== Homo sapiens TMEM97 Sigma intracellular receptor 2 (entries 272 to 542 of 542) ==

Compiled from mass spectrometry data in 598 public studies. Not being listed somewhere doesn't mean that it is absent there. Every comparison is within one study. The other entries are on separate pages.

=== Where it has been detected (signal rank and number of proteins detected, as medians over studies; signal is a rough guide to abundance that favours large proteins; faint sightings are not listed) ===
* MUTZ-3 cells [#2700 of 4200 (1 study)]
* astrocytes [#3100 of 5600 (1 study)]
* LS180 cells [#4300 of 11000 (1 study)]
* cortical organoids [#2900 of 4700 (2 studies, 1700 to 4000)]
* Panc-1 cells [#3400 of 6600 (3 studies, 2900 to 4300)]
* THP-1 macrophages [#3100 of 5500 (3 studies, 1500 to 3300)]
* OV81.2 cells [#3600 of 7200 (1 study)]
* PSN1 cells [#4000 of 8900 (1 study)]
* ERα-CALUX cells [#2900 of 4700 (1 study)]
* MDA-MB-231-LM2 cells [#3200 of 5600 (1 study)]
* neutrophils [#3000 of 5000 (1 study)]
* intracellular in epithelial cells (Pseudomonas aeruginosa with Homo sapiens) [#2800 of 4200 (1 study)]
* A375 cells [#3300 of 6000 (8 studies, middle half 2700 to 3800)]
* KCNR cells [#4000 of 8700 (1 study)]
* Hep3B2.1-7 cells [#3500 of 6600 (1 study)]
* astrocytes (Homo sapiens with Human immunodeficiency virus 1 with Severe acute respiratory syndrome coronavirus 2) [#3200 of 5600 (1 study)]
* SIG-M5 cells [#3300 of 5800 (1 study)]
* astrocytes (Homo sapiens with Severe acute respiratory syndrome coronavirus 2) [#3300 of 5600 (1 study)]
* peripheral blood AML blasts [#3300 of 5500 (1 study)]
* pluripotent stem cell-derived neurons [#2800 of 4100 (1 study)]
* U-87 MG cells [#3100 of 4900 (2 studies, 1500 to 4700)]
* GP2d cells [#3500 of 6200 (1 study)]
* HUVEC [#3900 of 7500 (4 studies, 2600 to 4300)]
* PL-21 cells [#3400 of 5700 (1 study)]
* AMO-1 cells [#3200 of 5300 (1 study)]
* embryonic stem cells [#3800 of 7100 (4 studies, 1800 to 6100)]
* MEL202 R625G-DEG cells [#4000 of 7900 (1 study)]
* Capan-2 cells [#3200 of 4900 (1 study)]
* hESC-derived organoids [#3800 of 7200 (1 study)]
* SK-BR-3 cells [#3400 of 5700 (2 studies, 3200 to 3600)]
* MAST109 cells [#4300 of 8700 (1 study)]
* U937 cells [#3500 of 5800 (3 studies, 3000 to 5000)]
* 1BR3-hTERT cells [#4000 of 7400 (1 study)]
* UT-7 cells [#3500 of 5900 (1 study)]
* pericytes [#3700 of 6500 (1 study)]
* HEK293 Flp-In cells [#4200 of 8400 (1 study)]
* A549-ACE2 cells (Homo sapiens with Severe acute respiratory syndrome coronavirus 2) [#3500 of 5700 (3 studies, 820 to 4300)]
* proximal tubular epithelial cells [#3700 of 6400 (1 study)]
* WM239A cells [#3900 of 7200 (1 study)]
* A549-ACE2 cells [#3500 of 5700 (3 studies, 920 to 4200)]
* mammary xenograft tumor (Homo sapiens with Mus musculus) [#4200 of 8100 (1 study)]
* testis [#3600 of 5700 (1 study)]
* KM12SM cells [#3900 of 6700 (1 study)]
* LP-1 cells [#4300 of 8100 (1 study)]
* HEK293T cells (Homo sapiens with Severe acute respiratory syndrome coronavirus 2) [#3500 of 5200 (1 study)]
* PNT1A cells [#3500 of 5300 (1 study)]
* HPAF-II cells [#3400 of 4900 (1 study)]
* Mono-Mac-6 cells [#3700 of 6000 (1 study)]
* iPSC-derived neuronal cells [#4300 of 7600 (1 study)]
* OCI-AML2 cells [#3800 of 6100 (1 study)]
* MM6 cells [#3800 of 5900 (1 study)]
* PEO1 cells [#3900 of 6300 (1 study)]
* peripheral blood mononuclear cells [#4000 of 6600 (1 study)]
* craniopharyngioma [#3600 of 5300 (1 study)]
* peripheral blood leukemia cells [#3700 of 5600 (1 study)]
* HCCLM3 cells [#3800 of 5800 (1 study)]
* head and neck squamous cell carcinoma tumor [#4800 of 9200 (1 study)]
* MCF7 and T47D cells [#4300 of 7400 (1 study)]
* cholangiocytes [#4400 of 7500 (1 study)]
* EA.hy926 cells [#4500 of 7900 (2 studies, 3700 to 5300)]
* lung [#4800 of 8800 (3 studies, 1600 to 6700)]
* SKOV3-IP1 cells [#4100 of 6300 (1 study)]
* MOLT-4 cells [#4100 of 6100 (1 study)]
* pericytes (Homo sapiens with Human immunodeficiency virus 1 with Severe acute respiratory syndrome coronavirus 2) [#4200 of 6500 (1 study)]
* A549-hACE2 cells [#4300 of 6700 (1 study)]
* LM2 cells [#4400 of 7100 (1 study)]
* SNU-423 cells [#4200 of 6600 (1 study)]
* A549-hACE2 cells (Homo sapiens with Severe acute respiratory syndrome coronavirus 2) [#4300 of 6700 (1 study)]
* KYSE-270 cells [#4800 of 8300 (1 study)]
* HEL92.1.7 cells [#4100 of 5800 (1 study)]
* embryoid bodies [#5200 of 9500 (1 study)]
* NCI-H1568 cells [#4600 of 7200 (1 study)]
* MDA-MB-468 cells [#5100 of 8800 (2 studies, 4000 to 6200)]
* HMC3 cells [#4900 of 8100 (2 studies, 4900 to 5000)]
* pericytes (Homo sapiens with Severe acute respiratory syndrome coronavirus 2) [#4400 of 6500 (1 study)]
* SK-MEL-28 cells [#4600 of 7000 (2 studies, 1900 to 7300)]
* ARPE-19 cells [#4500 of 6600 (2 studies, 3200 to 5800)]
* placenta barrier model [#4700 of 7000 (1 study)]
* U1 cells (Homo sapiens with Human immunodeficiency virus 1) [#4500 of 6400 (1 study)]
* kidney tubular epithelial cells [#5400 of 9200 (1 study)]
* KM12C cells [#4600 of 6800 (1 study)]
* Ewing sarcoma cells [#4800 of 7300 (1 study)]
* lentoid bodies [#5300 of 8700 (1 study)]
* A-498 cells [#4900 of 7400 (1 study)]
* OPM-2 cells [#5200 of 8100 (1 study)]
* osteosarcoma cells [#4900 of 7100 (1 study)]
* SU.86.86 cells [#5200 of 7900 (1 study)]
* OCI-Ly1 cells [#5500 of 7900 (1 study)]
* TT cells [#5600 of 8100 (1 study)]
* JJN-3 cells [#5900 of 8400 (1 study)]
* colorectal tumor [#6500 of 10000 (1 study)]
* 1321N1 cells [#6800 of 11000 (1 study)]
* SNU-C5 cells (Homo sapiens with Escherichia coli) [#6400 of 9100 (1 study)]

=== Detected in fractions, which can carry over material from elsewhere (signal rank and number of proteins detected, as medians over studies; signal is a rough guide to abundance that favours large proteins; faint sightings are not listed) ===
* NGP cells, plasma membrane [#130 of 5500 (1 study)]
* Kelly cells, plasma membrane [#120 of 3400 (1 study)]
* NB-EBC1 cells, plasma membrane [#170 of 5000 (1 study)]
* SH-SY5Y cells, extracellular neuromelanin-like granules [#120 of 1900 (1 study)]
* Caco-2 cells, membranes [#150 of 2600 (1 study)]
* RT4 cells, amyloid fraction [#120 of 1300 (1 study)]
* IMR-5 cells, plasma membrane [#280 of 4500 (1 study)]
* NLF cells, plasma membrane [#280 of 4300 (1 study)]
* SK-N-BE(2)-C cells, plasma membrane [#330 of 4900 (1 study)]
* ARPE-19 cells, late endosomes [#260 of 2400 (1 study)]
* lung adenocarcinoma cell lines, membranes [#280 of 2200 (1 study)]
* HEK293 cells, exported nanoparticle-condensate complexes [#330 of 2500 (1 study)]
* neuroblastoma xenograft, plasma membrane [#440 of 4300 (1 study)]
* HEK293F cells, microsomes [#400 of 3500 (1 study)]
* T128 cells, cell surface [#370 of 2800 (1 study)]
* cerebral cortex, sarkosyl-insoluble fraction [#310 of 1800 (1 study)]
* HEK293 cells, mitochondria [#650 of 7000 (2 studies, 230 to 1100)]
* NBL-S cells, plasma membrane [#550 of 4800 (1 study)]
* HEK293T cells, REEP5-positive ER membrane vesicles [#530 of 3700 (1 study)]
* IMR-90 cells, insoluble fraction [#770 of 7300 (1 study)]
* virions (Zaire ebolavirus with Homo sapiens) [#560 of 3300 (1 study)]
* MIA PaCa-2 cells, cell surface [#360 of 1300 (1 study)]
* SH-SY5Y cells, plasma membrane [#690 of 4600 (1 study)]
* glioblastoma cells, mitochondria-associated membranes [#880 of 7500 (1 study)]
* PNT2 cells, membranes [#570 of 3000 (1 study)]
* liver, microsomes [#680 of 3800 (1 study)]
* U2OS cells, nucleus [#730 of 3100 (1 study)]
* fetal cortex cerebroids, insoluble extracellular matrix fraction [#660 of 2500 (1 study)]
* U2OS cells, mitochondrial membranes [#810 of 3600 (1 study)]
* IMR-90 cells, soluble fraction [#1200 of 7100 (1 study)]
* BEL-1 cells, cell surface [#680 of 2300 (1 study)]
* induced pluripotent stem cells, mitochondria-enriched membranes [#820 of 3300 (1 study)]
* BEAS-2B cells, nucleus [#850 of 3600 (1 study)]
* pancreatic cancer cell lines, nucleus [#770 of 2800 (1 study)]
* SHEP21N cells, membranes [#910 of 3200 (1 study)]
* vascular smooth muscle cells, extracellular vesicles [#1000 of 3900 (1 study)]
* BEAS-2B cells, cytoplasm [#990 of 3800 (1 study)]
* liver, low-speed pellet [#960 of 3600 (1 study)]
* kidney organoids, cellular fraction [#1100 of 4100 (1 study)]
* rhabdomyosarcoma cells, membranes [#1200 of 4500 (1 study)]
* A549 cells, late endosomes (Homo sapiens with Influenza A virus) [#1600 of 7200 (1 study)]
* foreskin fibroblasts, cytoplasm [#1600 of 5900 (1 study)]

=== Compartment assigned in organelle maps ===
* endoplasmic reticulum [Flp-In 293 cells, MRC-5 cells, fibroblasts, HFFF2 cells, HEK293 cells, iNeurons, CFBE41o- cells, A549 cells]
* endoplasmic reticulum, including peroxisome [HCC827 cells, NCI-H322 cells, U251 cells]

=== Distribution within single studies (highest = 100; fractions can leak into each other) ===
* hepatocytes 100, liver sinusoidal endothelial cells 8, Kupffer cells 5, hepatic stellate cells 4
* BEL-1 cells cell surface 100, EBV B lymphoblastoid cells cell surface 31, RS4;11 cells cell surface 31, REH cells cell surface 31
* HL-60 cells 100, KG-1 cells 51, Kasumi-1 cells 49, ML-2 cells 40, down to EOL-1 cells 10
* SK-MEL-3 cells 100, SK-MEL-1 cells 60, SH-4 cells 40, G-361 cells 37, down to A375 cells 14
* COR-L24 cells 100, KYSE-270 cells 24, SU.86.86 cells 16, TT cells 13
* Caco-2 cells membranes 100, PNT2 cells membranes 29, SK-BR-3 cells membranes 13
* induced pluripotent stem cells 100, iPSC-derived endothelial cells 14, HUVEC 6
* Hep3B cells 100, Huh7 cells 89, HuH-6 cells 63, HuH-1 cells 37, down to SNU-182 cells 15
* MCF7 cells 100, NCI-H1975 cells 66, LPS141 cells 53, SK-MEL-2 cells 49, down to K562 cells 29
* Panc 10.05 cells 100, MIA PaCa-2 cells 94, HPAC cells 60, SW1990 cells 35, down to AsPC-1 cells 8
* HepG2 cells 100, U2OS cells 74, A549 cells 72, GAMG cells 60, down to RKO cells 3
* Hep3B cells 100, Huh7 cells 88, Huh-6 cells 63, PH5CH-LTm cells 41, down to SNU-182 cells 15
* GIN8 cells 100, GIN28 cells 95, astrocytes 86, GIN31 cells 48
* GIN8 cells membranes 100, astrocytes membranes 81, GIN28 cells membranes 80, GIN31 cells membranes 47
* IGROV1 cells 100, CaOV3 cells 83, NIH:OVCAR-3 cells 76, A2780 cells 75, down to JHOC-5 cells 44
* fractions of HEK293T cells: REEP5-positive ER membrane vesicles 100, microsomes 6, whole 3
* fractions of MDA-MB-231 cells: large extracellular vesicles 100, motile vesicles 79, blebbisomes 49, small extracellular vesicles 6

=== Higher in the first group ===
* 6 Gy irradiation (48 h) vs untreated, in PBRM1 knockout cells [human 1BR3-hTERT immortalized fibroblasts]: 1.4-fold (n=2)
* CR-1-31-B (10 nM, 36 h) vs DMSO [human A375 melanoma cells]: 1.6-fold (n=4)
* CR-1-31-B (10 nM, 36 h) vs DMSO [BRAF-inhibitor-resistant human A375R melanoma cells selected with PLX4032]: 1.8-fold (n=4)
* 3D culture vs 2D adherent culture, control shGFP cells [human A673 Ewing sarcoma cells]: 1.3-fold (n=3)
* adrenocortical tumour vs normal adrenal tissue [adrenal gland tissue from children]: 2.2-fold (n=32)
* day 25 vs day 0 of differentiation [human cerebral organoids derived from stem cells]: 1.3-fold (n=4)
* 0.3 µM Compound X (18 h) vs DMSO vehicle [primary human intrahepatic cholangiocytes grown in culture]: 1.5-fold (n=3)
* 1 µM Compound X (18 h) vs DMSO vehicle [primary human intrahepatic cholangiocytes grown in culture]: 1.5-fold (n=3)
* cortical organoids (BrainPhys medium) vs undifferentiated iPSCs [10-week cortical organoids differentiated from human induced pluripotent stem cells vs human induced pluripotent stem cells (UCLiOO017-A-1 line)]: 2.3-fold (n=3)
* STM METTL3 inhibitor vs DMSO [cultured human cells]: 1.6-fold (n=4)
* rosiglitazone vs solvent control [adipocytes differentiated in culture from stromal vascular fraction cells of human subcutaneous adipose tissue]: 3.8-fold (n=7)
* HCMV infection (72 h) vs mock, in wild-type cells [human HFF-1 foreskin fibroblasts]: 1.7-fold (n=4)
* narciclasine (24 h) vs DMSO [human HMC3 microglial cells]: 2-fold (n=3)
* Torin2 (24 h) vs DMSO [human HMC3 microglial cells]: 1.7-fold (n=3)
* RSL3 vs vehicle (DMSO) [human HT-1080 fibrosarcoma cells]: 1.4-fold (n=3)
* serum starvation (0.01% FBS, 1 day) vs complete medium [proliferative early-passage human IMR90 lung fibroblasts]: 3.7-fold (n=3)
* day 1 vs day 0 of neuronal differentiation [H9 human embryonic stem cells differentiating into induced neurons by NGN2 induction]: 2-fold (n=2)
* day 2 vs day 0 of neuronal differentiation [H9 human embryonic stem cells differentiating into induced neurons by NGN2 induction]: 2.8-fold (n=2)
* day 4 vs day 0 of neuronal differentiation [H9 human embryonic stem cells differentiating into induced neurons by NGN2 induction]: 2.1-fold (n=2)
* day 6 vs day 0 of neuronal differentiation [H9 human embryonic stem cells differentiating into induced neurons by NGN2 induction]: 2.5-fold (n=2); this study has 5 more such comparisons
* ATG12 knockout vs wild type [human H9 embryonic stem cell-derived induced neurons at day 20 of differentiation]: 1.7-fold (n=4)
* penta ER-phagy receptor knockout vs wild type [human H9 embryonic stem cell-derived induced neurons at day 20 of differentiation]: 1.3-fold (n=4)
* day 7 of neuronal induction vs undifferentiated iPSCs [human iPSC-derived cells carrying doxycycline-inducible NGN2, cultured feeder-free]: 1.6-fold (n=3)
* day 14 of neuronal induction vs undifferentiated iPSCs [human iPSC-derived cells carrying doxycycline-inducible NGN2, cultured feeder-free]: 1.7-fold (n=3)
* iPSC 201B7 vs parental dermal fibroblasts [human induced pluripotent stem cells 201B7 vs human dermal fibroblasts HDF1388 in culture]: 2.1-fold (n=3)
* day 7 of neuronal differentiation vs undifferentiated iPSCs [human KOLF2.1J iPSCs differentiated into neurons in culture]: 1.6-fold (n=5)
* day 4 of differentiation vs day 0 iPSCs [human Ff-I01 iPSCs differentiated into hepatocyte-like cells in 2D culture]: 6.5-fold (n=2)
* day 7 of differentiation vs day 0 iPSCs [human Ff-I01 iPSCs differentiated into hepatocyte-like cells in 2D culture]: 4.5-fold (n=3)
* day 9 of differentiation vs day 0 iPSCs [human Ff-I01 iPSCs differentiated into hepatocyte-like cells in 2D culture]: 2.7-fold (n=3)
* day 11 of differentiation vs day 0 iPSCs [human Ff-I01 iPSCs differentiated into hepatocyte-like cells in 2D culture]: 2.6-fold (n=3); this study has 3 more such comparisons
* ATP6V1E1 knockdown vs non-targeting control [lysosomes isolated by Lyso-IP from human K562 CRISPRi cells (total lysosomal extract)]: 1.7-fold (n=3)
* hepatocellular carcinoma vs intrahepatic cholangiocarcinoma on normal liver [fresh-frozen tumour tissue from patients with liver or bile duct cancers]: 3-fold (n=6)
* compound T (48 h) vs DMSO [human LNCaP cells]: 1.7-fold (n=3)
* tamoxifen-resistant (TAMR) cells with 4-hydroxytamoxifen vs parental cells in normal medium [human MCF7 breast cancer cells]: 2.5-fold (n=3)
* long-term estrogen deprivation vs parental regular medium [human MCF7 breast cancer cells]: 1.9-fold (n=3)
* POEA (24 h) vs water [human MUTZ-3-derived dendritic-like cells]: 2.2-fold (n=3)
* day 10 vs day 1 of differentiation, without IGF1 [primary human myotubes differentiated in culture from skeletal muscle myoblasts in serum-free medium]: 2.9-fold (n=4)
* day 10 vs day 1 of differentiation, with IGF1 [primary human myotubes differentiated in culture from skeletal muscle myoblasts in serum-free medium]: 2.4-fold (n=4)
* RMC-7977 (168 h) vs DMSO [human PANC-1 pancreatic cancer cells]: 1.8-fold (n=3)
* JWJ-01-306 (5 days) vs DMSO [human pancreatic ductal adenocarcinoma cells]: 1.6-fold (n=3)
* sotorasib plus JWJ-01-306 vs sotorasib alone (5 days) [human pancreatic ductal adenocarcinoma cells]: 1.7-fold (n=3)
* 10 µM TBBPA vs DMSO (8 days) [in vitro differentiated human SGBS adipocytes]: 1.8-fold (n=4)
* retinoic acid in 10% FBS for 6 days vs undifferentiated [human SH-SY5Y neuroblastoma cells]: 2.6-fold (n=3)
* retinoic acid in 3% FBS for 6 days vs undifferentiated [human SH-SY5Y neuroblastoma cells]: 3.5-fold (n=3)
* CDS2 knockout vs control sgRNA [human SK-MEL-2 melanoma cells]: 2-fold (n=4)
* 10 µM ALGERNON (72 h) vs untreated [human U251 glioblastoma cells]: 2.6-fold (n=3)
* DON vs untreated [human U937 promonocytic cells]: 1.3-fold (n=3)
* DON plus prostratin vs untreated [human U937 promonocytic cells]: 1.5-fold (n=3)

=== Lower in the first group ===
* RTCB knockout vs non-targeting control, both pre-treated with interferon alpha [human A549 lung adenocarcinoma cells pre-treated with interferon alpha]: 1.8-fold (n=4)
* TWS119 (7 µmol/L) vs DMSO [chronically stimulated human primary CD8+ T cells expanded in culture]: 1.8-fold (n=3)
* day 70 vs day 0 of differentiation [human cerebral organoids derived from stem cells]: 1.3-fold (n=4)
* day 120 vs day 0 of differentiation [human cerebral organoids derived from stem cells]: 1.6-fold (n=4)
* Torin vs DMSO [cultured human cells (FamC set)]: 1.4-fold (n=4)
* 14 days of differentiation (PBS) vs undifferentiated [human neural stem cells differentiated in culture for 14 days vs human neural stem cells in culture]: 1.6-fold (n=3)
* embryoid bodies vs iPSCs [embryoid bodies differentiated from human hi12 iPSCs vs human hi12 induced pluripotent stem cells]: 1.6-fold (n=3)
* embryoid body differentiation vs undifferentiated stem cells [embryoid bodies differentiated from human HS980 embryonic stem cells vs human HS980 embryonic stem cells]: 1.3-fold (n=3)
* neoplastic parenchyma vs histologically healthy acinar parenchyma [microdissected parenchymal regions of pancreas from pancreatic ductal adenocarcinoma patients]: 3.8-fold (n=9)
* TGFB1 (10 ng/mL, 48 h) vs untreated [human HCCLM3 hepatocellular carcinoma cells]: 1.8-fold (n=3)
* COX6B1 knockout vs wild type [human HEK293 cells]: 1.6-fold (n=3)
* NDUFAF4 knockout vs wild type [human HEK293T cells]: 1.5-fold (n=3)
* sodium butyrate (0.5 mM, 5 days) vs undifferentiated [human HL-60 clone 15 cells]: 1.6-fold (n=4)
* sodium butyrate plus IL-5 (5 days) vs undifferentiated [human HL-60 clone 15 cells]: 1.6-fold (n=4)
* Inflachromene (5 days) vs untreated [proliferative early-passage human IMR90 lung fibroblasts]: 1.9-fold (n=3)
* iPSC-derived endothelial cells (day 21) vs undifferentiated iPSCs [human iPSC-derived endothelial cells vs human induced pluripotent stem cells]: 7-fold (n=3)
* day 17 of differentiation vs day 0 [human induced pluripotent stem cells differentiated into keratinocytes in culture]: 2-fold (n=5)
* chronic BRAF-inhibitor resistant vs parental, both DMSO-treated [human K029A melanoma cells]: 2.6-fold (n=3)
* MYLIP knockdown vs non-targeting control [lysosomes isolated by Lyso-IP from human K562 CRISPRi cells (total lysosomal extract)]: 1.5-fold (n=3)
* imatinib-resistant ImR vs parental K562, both drug-free [human K562 chronic myeloid leukemia cells and their imatinib-resistant derivative ImR]: 1.8-fold (n=4)
* 10 nM R1881 vs ethanol vehicle [human LNCaP cells grown in charcoal-stripped serum medium]: 1.7-fold (n=3)
* PMA vs untreated [human MO3.13 oligodendroglial cell line]: 2-fold (n=3)
* acinar cell carcinoma vs normal [formalin-fixed paraffin-embedded pancreas tissue from people]: 17-fold (n=9)
* pancreatoblastoma vs normal [formalin-fixed paraffin-embedded pancreas tissue from people]: 16-fold (n=9)
* PC3 prostate cancer cells vs benign RWPE-1 cells, both in MEM [human PC3 prostate cancer cells vs human RWPE-1 benign prostate epithelial cells]: 2.5-fold (n=3)
* castration-resistant VCaP-CR vs hormone-naive VCaP tumours [orthotopic tumours from human VCaP prostate cancer cells grown in the prostate of male nude mice]: 2.3-fold (n=3)
* formic acid vs water resuspension of the pellet [proteinase K-resistant amyloid-enriched pellet from human RT4 bladder cancer cells]: 2.4-fold (n=3)
* differentiation for 10 days vs undifferentiated, wild type [human SH-SY5Y neuroblastoma cells]: 2.4-fold (n=3)
* SW620 vs SW480 cells [human SW620 colorectal adenocarcinoma cells vs human SW480 colorectal adenocarcinoma cells]: 1.3-fold (n=3)
* prostratin vs untreated [human U1 promonocytic cells latently infected with HIV-1]: 1.5-fold (n=3)
* temozolomide for 6 days vs untreated [human U251 glioblastoma cells under continuous temozolomide treatment]: quantified only in Day 0 (n=5)
* TBXT-inhibiting DARPin D4 vs control DARPin E3_5, both with non-targeting sgRNA [human UM-Chor1 chordoma cells expressing Cas9]: 1.6-fold (n=3)
* TBXT-inhibiting DARPin D4 vs control DARPin E3_5, both with IGFBP3 knockout [human UM-Chor1 chordoma cells expressing Cas9]: 1.7-fold (n=3)
* aging vs control [human WI-38 fibroblast cells]: 2.1-fold

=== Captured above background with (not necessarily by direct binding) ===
* NCAP-GFP-His pull-down vs GFP-His alone, both untreated [anti-His pull-downs from human A549 lung carcinoma cells transfected with GFP-His-tagged constructs]: 7.7-fold (n=3)
* FLAG-PLIN5 pull-down vs FLAG-β-Gal pull-down [anti-FLAG pull-downs from human AC16 cardiomyocytes]: quantified only in PLIN5 wt IP (n=3)
* FLAG-PLIN5(Δ461-463) pull-down vs FLAG-β-Gal pull-down [anti-FLAG pull-downs from human AC16 cardiomyocytes]: quantified only in PLIN5 Δ461-463 IP (n=3)
* x-alk-IAA probe with UV vs without UV [neutravidin pull-downs of clicked probe-labeled proteins from human epithelial cancer cells]: 52-fold (n=4)
* TurboID-CD48 signal peptide labeling vs TurboID-CD59 signal peptide labeling [biotin-labeled proteins captured on StrepTactin from PIGS-HRD1-CD55 triple-knockout human HEK293 cells stably expressing TurboID fused to a GPI-attachment signal peptide]: 3.7-fold (n=2, technical repeats)
* TurboID-CFTR WT pull-down vs non-transfected cells [streptavidin pull-downs of biotinylated proteins from human HEK293 cells]: quantified only in TurboID-CFTR WT (n=4)
* TurboID-NUDT5 vs TurboID-GFP [streptavidin pull-downs from human HEK293 Flp-In cells expressing doxycycline-induced TurboID-NUDT5, grown with adenosine and biotin vs streptavidin pull-downs from human HEK293 Flp-In cells expressing doxycycline-induced TurboID-GFP, grown with adenosine and biotin]: 2.7-fold (n=3)
* ZDHHC15(Y184G) vs wild-type ZDHHC15, both labelled with 20-cPr probe [probe-labelled, click-enriched proteins from human HEK293T cells overexpressing ZDHHC15]: 28-fold (n=4)
* ZDHHC20(Y181G) vs wild-type ZDHHC20, both labelled with 18-Bz probe [probe-labelled, click-enriched proteins from human HEK293T cells overexpressing ZDHHC20]: 17-fold (n=4)
* ARL6IP1-FAM134B heterodimer (V1-ARL6IP1/V2-FAM134B) pull-down vs Venus control [GFP-Trap pull-downs from human HEK293T cells transiently expressing split-Venus constructs]: 2.3-fold (n=3)
* FAM134B BiCAP pull-down vs control vector pull-down [anti-GFP BiCAP pull-downs from human HEK293T cells co-expressing V1 and V2 constructs]: 2.3-fold (n=3)
* FAM134B BiCAP pull-down vs control vector pull-down, both with Torin 1 [anti-GFP BiCAP pull-downs from human HEK293T cells co-expressing V1 and V2 constructs]: 3.1-fold (n=3)
* ZDHHC15(Y184G) vs wild-type ZDHHC15, both labelled with 20-cPr probe [probe-labelled, click-enriched proteins from human PANC-1 cells overexpressing ZDHHC15]: 4.5-fold (n=4)
* ZDHHC20(Y181G) vs wild-type ZDHHC20, both labelled with 18-Bz probe [probe-labelled, click-enriched proteins from human PANC-1 cells overexpressing ZDHHC20]: quantified only in Y181G mutant (n=4)
* probe 1 vs Navtemadlin alone without probe [streptavidin-enriched proteins from human SJSA-1 cells photo-crosslinked with clickable probes]: 9.9-fold (n=4)
* probe 2 vs Navtemadlin alone without probe [streptavidin-enriched proteins from human SJSA-1 cells photo-crosslinked with clickable probes]: 18-fold (n=4)
* OB-b3 probe (1 µM) vs null probe (20 µM) [biotin-azide Neutravidin pull-downs of photo-crosslinked probe-labelled proteins from human SJSA-1 cells]: quantified only in OB-b3 probe (n=4)
* OP-1 probe (10 µM) vs null probe (20 µM) [biotin-azide Neutravidin pull-downs of photo-crosslinked probe-labelled proteins from human SJSA-1 cells]: quantified only in OP-1 probe (n=4)
* PP-2 probe (5 µM) vs null probe (20 µM) [biotin-azide Neutravidin pull-downs of photo-crosslinked probe-labelled proteins from human SJSA-1 cells]: quantified only in PP-2 probe (n=4)

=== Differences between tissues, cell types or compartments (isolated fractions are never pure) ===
* late vs early endosomes, infected without amphotericin B [Homo sapiens A549 cells]: 2.1-fold higher (n=3)
* membrane/organelle fraction vs cytosol, resting cells [Homo sapiens CD4+ T cells]: 5.7-fold higher (n=3)
* nuclear vs cytoplasmic fraction, mock-infected [Homo sapiens foreskin fibroblasts]: 4-fold lower (n=3)
* HCT116 vs HCT15 cells, both with BSA vehicle [Homo sapiens]: 4.4-fold lower (n=6)
* nuclear fraction vs cytoplasmic fraction [Homo sapiens HEK293F cells]: quantified only in cytoplasm input (n=4)
* microsomes vs cell lysate [human HEK293T cells expressing cleavable epitope-tagged REEP5]: 2.1-fold higher (n=3)
* hepatic stellate cells vs hepatocytes [Homo sapiens]: 23-fold lower (n=3)
* HUVECs vs iPSCs [Homo sapiens]: 16-fold lower (n=3)
* hiPS cells vs HEK293 cells, both carrying inducible KRAB-dCas9 [Homo sapiens]: 2.2-fold higher (n=3)
* liver sinusoidal endothelial cells vs hepatocytes [Homo sapiens]: 12-fold lower (n=3)
* MoVes vs small EVs [extracellular vesicles from human MDA-MB-231 breast cancer cells]: 14-fold higher (n=3)
* nucleus vs cytosol [human neural stem cells]: 1.7-fold higher (n=4)
* hSYN1::dTomato+ neurons vs SOX2::EGFP+ progenitors at day 40 [Homo sapiens]: 2.4-fold lower (n=3)
* ductal organoids vs exocrine tissue [Homo sapiens]: 19-fold lower (n=2)
* islets vs exocrine tissue, non-pregnant [Homo sapiens]: 11-fold lower (n=6)

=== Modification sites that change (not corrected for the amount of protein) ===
* K130 acetylation (Q5BJF2): MS-275 (3 µM, 24 h) vs untreated [human HAP1 cells]: 1.7-fold higher (n=3)